# Mus musculus RecQ-mediated genome instability protein 2 (Rmi2)

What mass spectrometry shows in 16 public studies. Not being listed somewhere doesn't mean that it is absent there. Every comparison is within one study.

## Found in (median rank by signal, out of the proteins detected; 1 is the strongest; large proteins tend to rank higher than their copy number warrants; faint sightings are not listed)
- lung tumor — #1700 of 5500 (1 study)
- B cells — #3400 of 6000 (1 study)
- posterior presomitic mesoderm — #3800 of 7800 (1 study)
- somites — #3900 of 7800 (1 study)
- embryonic stem cells — #3400 of 5600 (3 studies, 1900 to 5200)
- CD4+ T cells — #3700 of 6700 (2 studies, 2100 to 5400)
- anterior presomitic mesoderm — #4100 of 7800 (1 study)
- cytotoxic T cells — #3600 of 6000 (1 study)
- CD8+ T cells — #4600 of 7100 (3 studies, 1900 to 5200)
- spermatocytes — #4600 of 7000 (1 study)
- round spermatids — #4700 of 7000 (1 study)
- spermatogonia — #4900 of 7300 (1 study)

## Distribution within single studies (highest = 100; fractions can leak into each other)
- fractions of neural stem cells: cytosol 100, whole 61, nucleus 36

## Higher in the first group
- LPS + IL-4 stimulation vs naive [primary B cells from mouse lymph nodes, activated in culture]: 3.5-fold (n=3)
- activated vs naive [primary B cells from mouse lymph nodes]: quantified only in Activated control (n=3)
- LPS and IL-4 (24 h) vs naive [CD19+ B cells sorted from lymph nodes of adult C57BL/6 mice]: quantified only in LPS + IL-4 (n=3)
- anti-CD40 + IL-4 (40 h) vs naive [B cells purified from lymph nodes of adult C57BL/6 mice]: quantified only in CD40 + IL-4 (n=3)
- anti-IgM + anti-CD40 + IL-4 (40 h) vs naive [B cells purified from lymph nodes of adult C57BL/6 mice]: quantified only in IgM + CD40 + IL-4 (n=3)
- anti-IgM + IL-4 (40 h) vs naive [B cells purified from lymph nodes of adult C57BL/6 mice]: quantified only in IgM + IL-4 (n=3)
- late G1 (high phospho-Rb) vs G0/early G1 (low phospho-Rb) [activated OT-1 CD8 T cells expanded in culture from mouse lymph nodes, fixed and sorted by cell cycle phase]: 2.6-fold (n=3)
- Usp30 knockout vs wild type, both restimulated with anti-CD3 for 4.5 h [in vitro activated cytotoxic T lymphocytes from mouse, maintained in IL-2]: 1.9-fold (n=4)
- Usp30 knockout vs wild type, both restimulated with anti-CD3 for 4.5 h plus cycloheximide [in vitro activated cytotoxic T lymphocytes from mouse, maintained in IL-2]: 3.4-fold (n=4)

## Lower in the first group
- Myc knockout vs control [splenic follicular B cells from mice, sorted and activated in culture with anti-IgM and IL-4 for 24 h]: 2.2-fold (n=3)
- round spermatids vs late diplotene spermatocytes [sorted male germ cells from mouse testis]: 1.6-fold (n=3)

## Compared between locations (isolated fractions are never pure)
- nucleus vs whole cell input [mouse neural stem cells]: 1.6-fold lower (n=4)
- nucleus vs cytosol [mouse neural stem cells]: 2.7-fold lower (n=4)